Title: Gallic acid

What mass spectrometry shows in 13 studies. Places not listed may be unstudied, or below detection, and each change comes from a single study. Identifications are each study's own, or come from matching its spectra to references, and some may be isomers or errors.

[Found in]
- mixed tissues (Ardisia japonica) | 1 study
- plant tissue (Bergenia purpurascens) | 1 study
- several tissues (Callistemon rigidus) | 1 study
- dark tea (Camellia sinensis) | 1 study
- fermented tea (Camellia sinensis with Eurotium cristatum) | 1 study
- plant tissue (Cercis glabra) | 1 study
- plant tissue (Cheniella glauca) | 1 study
- larva (Duponchelia fovealis) | 1 study
- larva (Duponchelia fovealis with Beauveria bassiana) | 1 study
- fruit (Eriobotrya japonica) | 1 study
- plant extract (Euphorbiaceae) | 1 study
- blood plasma (Homo sapiens) | 1 study
- saliva (Homo sapiens) | 1 study
- feces (Homo sapiens) | 1 study
- HEK293T cells (Homo sapiens) | 1 study
- plant tissue (Indigofera bungeana) | 1 study
- plant tissue (Morella rubra) | 1 study
- cecal contents (Mus musculus) | 1 study
- cecal contents (Mus musculus with Bacteroides thetaiotaomicron with Collinsella aerofaciens with Eubacterium rectale with Parabacteroides distasonis with Edwardsiella tarda) | 1 study
- cecal contents (Mus musculus with Bacteroides thetaiotaomicron with Collinsella aerofaciens with Eubacterium rectale with Parabacteroides distasonis with Edwardsiella tarda with Clostridium sporogenes) | 1 study
- feces (Mus musculus) | 1 study
- feces (Mus musculus with Bacteroides thetaiotaomicron with Collinsella aerofaciens with Eubacterium rectale with Parabacteroides distasonis with Edwardsiella tarda) | 1 study
- feces (Mus musculus with Bacteroides thetaiotaomicron with Collinsella aerofaciens with Eubacterium rectale with Parabacteroides distasonis with Edwardsiella tarda with Clostridium sporogenes) | 1 study
- cecal contents (Mus musculus with Anaerostipes sp.) | 1 study
- cecal contents (Mus musculus with Citrobacter portucalensis) | 1 study
- plant tissue (Persicaria chinensis) | 1 study
- plant tissue (Pleuropterus multiflorus) | 1 study
- several tissues (Punica granatum) | 1 study
- plant tissue (Quercus aliena) | 1 study
- acorn (Quercus ilex) | 1 study
- leaf (Quercus ilex) | 1 study
- root (Quercus ilex) | 1 study
- plant tissue (Stachyurus yunnanensis) | 1 study
- mixed tissues (Syzygium hancei) | 1 study
- mixed tissues (Toxicodendron succedaneum) | 1 study
- plant tissue (Triadica sebifera) | 1 study
- plant tissue (Vernicia fordii) | 1 study
- wood (microbial community) | 1 study

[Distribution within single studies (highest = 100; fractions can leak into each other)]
- Quercus ilex: acorn 100, leaf 45, root 9

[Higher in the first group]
- conventional microbiota vs germ-free, in feces of adult male Swiss Webster mice: 2.3× (n=3)

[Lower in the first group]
- five-member bacterial community vs germ-free, in cecal contents of adult male Swiss Webster mice: 2.7× (n=9)
- six-member bacterial community vs germ-free, in cecal contents of adult male Swiss Webster mice: 3.7× (n=9)
- six-member bacterial community vs germ-free, in feces of adult male Swiss Webster mice: 2.8× (n=3)

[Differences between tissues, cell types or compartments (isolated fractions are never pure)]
- leaf vs acorn, in Quercus ilex: 1.7× lower (n=3)
- root vs leaf, in Quercus ilex: 4.9× lower (n=3)